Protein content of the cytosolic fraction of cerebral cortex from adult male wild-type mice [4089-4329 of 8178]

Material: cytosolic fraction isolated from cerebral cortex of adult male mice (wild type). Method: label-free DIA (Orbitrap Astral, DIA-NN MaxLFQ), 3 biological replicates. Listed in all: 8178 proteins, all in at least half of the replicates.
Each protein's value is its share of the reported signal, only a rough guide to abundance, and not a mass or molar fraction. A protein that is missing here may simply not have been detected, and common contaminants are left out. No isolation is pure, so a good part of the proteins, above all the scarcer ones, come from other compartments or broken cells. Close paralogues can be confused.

symbol	accession	amount (ppm)	known location
Mecr	Q9DCS3	10	mitochondrion
Gng5	Q80SZ7	10	cell membrane
Atg9a	Q68FE2	10	preautophagosomal structure membrane and cytoplasmic vesicle
Mfsd6	Q8CBH5	10	membrane
Yjefn3	F6W8I0	10	
Acsl5	Q8JZR0	10	mitochondrion and endoplasmic reticulum
Phka2	Q8BWJ3	10	cell membrane
Plxnc1	Q9QZC2	9.9	membrane
Cmip	Q9D486	9.9	nucleus and cytoplasm
Flnb	Q80X90	9.9	cytoplasm and cell cortex
Raf1	Q99N57	9.9	cytoplasm and cell membrane
Rps6ka3	P18654	9.9	nucleus and cytoplasm
Znrd2	P56873	9.9	cytoplasm
Pcm1	Q9R0L6	9.9	cytoplasm and cytoskeleton
Nsg2	P47759	9.9	membrane and Golgi
Tubgcp2	Q921G8	9.9	cytoplasm and cytoskeleton
Irf2bp1	Q8R3Y8	9.9	nucleus
Arpc1b	Q9WV32	9.9	cytoplasm and cytoskeleton
Ndufs6	P52503	9.9	mitochondrion
Nprl2	Q9WUE4	9.9	lysosome
Rnf114	Q9ET26	9.9	cytoplasm and nucleus
Ache	P21836	9.9	synapse and secreted
Tulp4	Q9JIL5	9.9	cytoplasm
Herc1	Herc1	9.9	
Fahd1	Q8R0F8	9.8	mitochondrion and cytoplasm
Aldh1a2	Q62148	9.8	cytoplasm
Mtfr1l	Q9CWE0	9.8	mitochondrion
Appbp2	Q9DAX9	9.8	nucleus and cytoplasm
Mtfp1	Q9CRB8	9.8	mitochondrion
S100a16	Q9D708	9.8	nucleus and nucleolus
Clpb	Q60649	9.8	mitochondrion
Arl15	Q8BGR6	9.8	
Arhgef40	Q3UPH7	9.8	cytoplasm
Tmed8	Q3UHI4	9.8	
Cx3cl1	O35188	9.8	cell membrane and secreted
Ulk3	Q3U3Q1	9.8	cytoplasm
Sdsl	Q8R238	9.8	
Carmil1	Q6EDY6	9.8	cytoplasm and cytoskeleton
Commd10	Q8JZY2	9.8	cytoplasm and nucleus
Limk1	P53668	9.8	cytoplasm and nucleus
Rab3ip	Q68EF0	9.7	cytoplasm and nucleus
Timm29	Q8BGX2	9.7	mitochondrion
Slc27a2	O35488	9.7	endoplasmic reticulum and peroxisome
Lyst	P97412	9.7	cytoplasm
Ptms	Q9D0J8	9.7	
Fmnl2	A2APV2	9.7	
Odr4	Q4PJX1	9.7	membrane
Wwc1	Q5SXA9	9.7	cytoplasm and perinuclear region
Tyw5	A2RSX7	9.7	
Arb2a	Q3TNH5	9.7	nucleus and cytoplasm
Lrp1b	Q9JI18	9.7	membrane
Chchd2	Q9D1L0	9.7	nucleus and mitochondrion
Porcn	Q9JJJ7	9.7	endoplasmic reticulum
Rab36	Q8CAM5	9.7	Golgi
Tfam	P40630	9.7	mitochondrion and nucleus
H1-5	P43276	9.7	nucleus and chromosome
Clns1a	Q61189	9.6	cytoplasm and cytosol
Hdhd3	Q9CYW4	9.6	
Txnrd2	Q9JLT4	9.6	mitochondrion
Meak7	Q8K0P3	9.6	membrane and cytoplasm
Tmem59l	Q7TNI2	9.6	Golgi
Spg7	Q3ULF4	9.6	mitochondrion
Elmod2	Q8BGF6	9.6	
Angel2	Q8K1C0	9.6	
Mon1b	Q8BMQ8	9.6	
Dennd1a	Q8K382	9.6	cytoplasmic vesicle and clathrin-coated vesicle membrane
Gm2a	Q60648	9.6	lysosome
Marchf5	Q3KNM2	9.6	mitochondrion and endoplasmic reticulum
Slc7a11	Q9WTR6	9.5	cell membrane and cell projection
Vps37a	Q8CHS8	9.5	late endosome membrane and nucleus
Crtc3	Q91X84	9.5	nucleus and cytoplasm
Pcdh17	Pcdh17	9.5	
Slc23a2	Q9EPR4	9.5	cell membrane
Prkci	Q62074	9.5	cytoplasm and membrane
Clstn3	Q99JH7	9.5	postsynaptic cell membrane and endoplasmic reticulum
Dusp7	Q91Z46	9.5	cytoplasm
Inpp5b	Q8K337	9.5	cytoplasm and cytosol
Cog5	Q8C0L8	9.4	cytoplasm and cytosol
Znf330	Q922H9	9.4	nucleus and nucleolus
Gal3st3	P61315	9.4	Golgi
Emc7	Q9EP72	9.4	endoplasmic reticulum
Pgam5	Q8BX10	9.4	mitochondrion
Shf	Q8CG80	9.4	
Tmem256	Q5F285	9.4	membrane
Zpr1	Q62384	9.4	nucleus and cytoplasm
Gpr89	Q8BS95	9.4	Golgi
Larp6	Q8BN59	9.4	cytoplasm and nucleus
Fbxl20	Q9CZV8	9.4	cytoplasm
Prmt9	Q3U3W5	9.4	cytoplasm
Rnf31	Q924T7	9.4	cytoplasm
Ctss	O70370	9.4	lysosome and secreted
Ptprt	Q99M80	9.4	membrane
Suclg2	Q9Z2I8	9.4	mitochondrion
Mmgt1	Q8K273	9.3	endoplasmic reticulum and Golgi
Cfap20	Q8BTU1	9.3	nucleus and cytoplasm
Abhd8	Q8R0P8	9.3	cytoplasm
Fkbp1b	Q9Z2I2	9.3	cytoplasm and sarcoplasmic reticulum
Cwc22	Q8C5N3	9.3	nucleus
Smarcb1	Q9Z0H3	9.3	nucleus
Cnnm4	Q69ZF7	9.3	cell membrane
Kcnb1	Q03717	9.3	cell membrane and perikaryon
Pdlim5	Q8CI51	9.3	postsynaptic density and presynapse
Zkscan16	Zkscan16	9.3	
Pls1	Q3V0K9	9.3	cytoplasm and cell projection
Dnaja3	Q99M87	9.3	mitochondrion and cytoplasm
Bscl2	Q9Z2E9	9.3	endoplasmic reticulum and lipid droplet
Erlin1	Q91X78	9.3	endoplasmic reticulum
Kifc2	O08672	9.3	cytoplasm and cytoskeleton
Aftph	Q80WT5	9.3	cytoplasm and perinuclear region
Map2k7	Q8CE90	9.3	nucleus and cytoplasm
Polr3a	Polr3a	9.3	
Anapc2	Q8BZQ7	9.3	
Pmvk	Q9D1G2	9.3	cytoplasm and cytosol
Ldah	Q8BVA5	9.3	lipid droplet and endoplasmic reticulum
Strada	Q3UUJ4	9.3	nucleus and cytoplasm
Mon1a	Q6PDG8	9.3	
Myh11	O08638	9.3	melanosome and cytoplasm
Timm13	P62075	9.2	mitochondrion
Lrrc73	Lrrc73	9.2	
Coro6	Q920M5	9.2	
Cdk7	Q03147	9.2	nucleus and cytoplasm
Lclat1	Q3UN02	9.2	endoplasmic reticulum
Khnyn	Q80U38	9.2	
Nek1	P51954	9.2	nucleus and cytoplasm
Rock1	P70335	9.2	cytoplasm and cytoskeleton
Dhrs7	Q9CXR1	9.2	endoplasmic reticulum
Fam98c	Fam98c	9.2	
Daglb	Q91WC9	9.2	cell membrane
Nelfb	Q8C4Y3	9.2	nucleus
Pkp2	Q9CQ73	9.2	nucleus and cell junction
Cxxc1	Q9CWW7	9.2	nucleus
Tdrp	Q8C5P7	9.2	nucleus and cytoplasm
Agfg2	Q80WC7	9.2	
Prickle1	Q3U5C7	9.2	nucleus and cytoplasm
Robo2	Q7TPD3	9.2	membrane
Cd2bp2	Q9CWK3	9.2	cytoplasm and nucleus
Slc4a7	Q8BTY2	9.1	basolateral cell membrane and apical cell membrane
Kiaa0319l	Q8K135	9.1	cytoplasmic granule membrane and Golgi
Arrb2	Q91YI4	9.1	cytoplasm and nucleus
Ccdc186	Q8C9S4	9.1	
Dcxr	Q91X52	9.1	membrane and apical cell membrane
Rasa3	Q60790	9.1	
Comtd1	Q8BIG7	9.1	membrane
Dph2	Q9CR25	9.1	
Ydjc	Q14BV6	9.1	
Banf1	O54962	9.1	nucleus and chromosome
Agtpbp1	Q641K1	9.1	cytoplasm and cytosol
Csnk1e	Q9JMK2	9.1	cytoplasm and nucleus
Kgd4	Q9CQX8	9.1	mitochondrion
Trub1	Q8C0D0	9.1	nucleus and cytoplasm
Pon2	Q62086	9.1	membrane
Ciao1	Q99KN2	9.1	cytoplasm
Smg1	Q8BKX6	9	nucleus and cytoplasm
Msto1	Q2YDW2	9	mitochondrion and cytoplasm
Mfsd4a	Q6PDC8	9	membrane
Cystm1	Q8K353	9	membrane
Pcp4	P63054	9	
Ncor2	Q9WU42	9	nucleus
Spryd4	Q91WK1	9	
Ugcg	O88693	9	Golgi
Cstf1	Q99LC2	9	nucleus
Poldip2	Q91VA6	9	mitochondrion and nucleus
Gramd1a	Q8VEF1	9	endoplasmic reticulum and cell membrane
Nek4	Q9Z1J2	9	cytoplasm and cell projection
Erbin	Q80TH2	9	cell junction and hemidesmosome
Pelo	Q80X73	9	cytoplasm
Cntnap5a	Q0V8T9	9	membrane
Tbc1d20	Q9D9I4	9	membrane
Sh3rf3	Q8C120	9	
Fam136a	Q9CR98	9	
Rwdd2a	Q9D9S3	9	
Plxnb1	Q8CJH3	8.9	cell membrane
Rnps1	Q99M28	8.9	nucleus and cytoplasm
Trip12	G5E870	8.9	nucleus and nucleoplasm
Frk	Q922K9	8.9	cytoplasm and nucleus
Scn4b	Q7M729	8.9	cell membrane
Hsd17b8	P50171	8.9	mitochondrion
Rbm26	Q6NZN0	8.9	
Rragd	Q7TT45	8.9	cytoplasm and nucleus
Lrsam1	Q80ZI6	8.9	cytoplasm
Akap8	Q9DBR0	8.9	nucleus and nucleolus
Washc1	Q8VDD8	8.9	early endosome membrane and recycling endosome membrane
Rngtt	O55236	8.9	nucleus
Lzic	Q8K3C3	8.9	
Marcksl1	P28667	8.9	cytoplasm and cytoskeleton
Dnajb14	Q149L6	8.9	endoplasmic reticulum and nucleus
Stau2	Q8CJ67	8.9	cytoplasm and nucleus
Tbr1	Q64336	8.9	nucleus
Ufl1	Q8CCJ3	8.9	endoplasmic reticulum and cytoplasm
Pes1	Q9EQ61	8.9	nucleus and nucleolus
Tex10	Q3URQ0	8.9	nucleus and nucleolus
Ndufaf1	Q9CWX2	8.9	mitochondrion
Polr2b	Q8CFI7	8.9	nucleus
Brinp3	Q499E0	8.9	secreted and mitochondrion
Lurap1	Q9D6I9	8.9	cytoplasm
Rgs17	Q9QZB0	8.8	membrane and synapse
Slc22a17	Q9D9E0	8.8	cell membrane and vacuole
Abi3	Q8BYZ1	8.8	cytoplasm
Abcb7	Q61102	8.8	mitochondrion
Ppp1r14a	Q91VC7	8.8	cytoplasm
Apbb1ip	Q8R5A3	8.8	cell membrane and cell projection
Itpkc	Q7TS72	8.8	nucleus and cytoplasm
Rps6kb1	Q8BSK8	8.8	cytoplasm and synapse
Dusp23	Q6NT99	8.8	cytoplasm and cytosol
Dnph1	Q80VJ3	8.8	cytoplasm and nucleus
Aldh18a1	Q9Z110	8.8	mitochondrion
Pcdh8	Q7TSK3	8.8	cell membrane and cell projection
Nyap1	Q6PFX7	8.8	
Tanc1	Q0VGY8	8.8	postsynaptic density
Nop58	Q6DFW4	8.8	nucleus and nucleolus
Ptges2	Q8BWM0	8.8	Golgi and nucleus
Cdh10	P70408	8.8	cell membrane
Anxa4	P97429	8.8	zymogen granule membrane
Rnf126	Q91YL2	8.8	cytoplasm and nucleus
Lrrtm2	Q8BGA3	8.8	cell membrane and postsynaptic cell membrane
Emb	P21995	8.8	cell membrane and synapse
Nipsnap3b	Q9CQE1	8.7	cytoplasm and cytosol
Plppr2	Q8VCY8	8.7	membrane
Polr2e	Q80UW8	8.7	nucleus and nucleolus
Zbtb18	Q9WUK6	8.7	nucleus
Amdhd2	Q8JZV7	8.7	
Bbs2	Q9CWF6	8.7	cell projection and cilium membrane
Zmym2	Q9CU65	8.7	nucleus
Tpbg	Q9Z0L0	8.7	cell membrane
Ndufaf4	Q9D1H6	8.7	mitochondrion and membrane
Fn1	P11276	8.7	secreted and extracellular space
Ttc19	Q8CC21	8.7	mitochondrion
Thumpd3	P97770	8.7	cytoplasm
Slc38a1	Q8K2P7	8.7	cell membrane
Bmpr2	O35607	8.7	cell membrane
Ntpcr	Q9CQA9	8.7	
Spg21	Q9CQC8	8.7	cytoplasm
Fibp	Q9JI19	8.6	nucleus and endomembrane system
Rc3h1	Q4VGL6	8.6	cytoplasm and p-body
Slc25a27	Q9D6D0	8.6	mitochondrion and cell projection
P33monox	Q9DBN4	8.6	cytoplasm
Selenow	P63300	8.6	cytoplasm
Pla2g15	Q8VEB4	8.6	secreted and lysosome
Abhd17b	Q7M759	8.6	cell membrane and recycling endosome membrane
Pld1	Q9Z280	8.6	cytoplasm and perinuclear region
C1qtnf4	Q8R066	8.6	secreted